## Thioredoxin domain-containing protein (APZ42_030619) in Daphnia magna

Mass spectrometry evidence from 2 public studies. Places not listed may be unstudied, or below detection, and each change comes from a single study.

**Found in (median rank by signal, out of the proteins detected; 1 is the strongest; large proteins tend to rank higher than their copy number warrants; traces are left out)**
gut; no. 1100 of 5000 (1 study)
whole body; no. 1300 of 4400 (1 study)
whole organism; no. 1400 of 2300 (1 study)